## Reticulon-like protein (ret-1) in Caenorhabditis elegans

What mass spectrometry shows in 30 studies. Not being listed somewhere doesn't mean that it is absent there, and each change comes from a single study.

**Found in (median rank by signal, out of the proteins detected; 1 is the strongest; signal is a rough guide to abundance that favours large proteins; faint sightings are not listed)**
adult worm | #18 of 2100 (1 study)
intestine | #170 of 2100 (1 study)
embryo | #270 of 1900 (1 study)
gonad | #320 of 2500 (1 study)
whole organism | #420 of 3800 (7 studies, 180 to 910)
whole animal | #480 of 4700 (4 studies, 290 to 1100)
whole body | #400 of 3300 (8 studies, middle half 350 to 550)
young adult | #640 of 4900 (3 studies, 450 to 1300)
germline | #250 of 720 (1 study)
dauer larva | #550 of 3100 (1 study)
whole worm | #460 of 1400 (1 study)
L4 larva | #520 of 1700 (1 study)
larva | #1100 of 3300 (1 study)

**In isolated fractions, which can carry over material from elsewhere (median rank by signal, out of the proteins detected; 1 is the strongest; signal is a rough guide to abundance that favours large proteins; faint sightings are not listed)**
whole animal, polysomes | #89 of 2900 (1 study)
whole-animal lysate, soluble fraction | #480 of 4000 (1 study)
whole-animal lysate, insoluble fraction | #450 of 2700 (1 study)
whole animal, insoluble fraction | #620 of 3900 (1 study)

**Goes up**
insoluble fraction of lysate from non-synchronized hsp-17 deletion Caenorhabditis elegans heated at 37 °C | added Sip1 vs no added chaperone | 1.7× (n=4)
1-day-old adult Caenorhabditis elegans wild-type worms | cisplatin (300 ug/ml, 6 h) vs untreated | 1.6× (n=4)

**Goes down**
single whole adult Caenorhabditis elegans worms | adult day 10 vs adult day 5 | 1.6× (n=10)
whole daf-2(e1370) mutant Caenorhabditis elegans larvae | L3 larvae (exiting dauer) vs dauer larvae | 4× (n=3)

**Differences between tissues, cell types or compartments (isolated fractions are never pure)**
Caenorhabditis elegans | gonad vs intestine, single-worm tissue | 3.3× lower (n=6)
Caenorhabditis elegans | gonad vs intestine, tissue pooled from five worms | 3.8× lower (n=4)
Caenorhabditis elegans | gonad vs intestine | 3.3× lower (n=3)